Aedes aegypti 110678246 – Histone H2B [A0A6I8TQE6]

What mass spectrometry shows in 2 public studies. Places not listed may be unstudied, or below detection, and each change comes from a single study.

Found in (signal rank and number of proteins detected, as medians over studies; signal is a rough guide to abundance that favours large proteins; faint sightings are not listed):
- Aag-2 cells	rank 6 of 1400 (1 study)
- Aag-2 cells (Aedes aegypti with Chikungunya virus)	rank 32 of 1300 (1 study)
- testis (Aedes aegypti with Wolbachia pipientis)	rank 260 of 2400 (1 study)
- embryo (Aedes aegypti with Wolbachia pipientis)	rank 580 of 1000 (1 study)

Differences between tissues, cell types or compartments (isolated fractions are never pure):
- early embryo vs testis, in Aedes aegypti: 3.1x lower (n=3)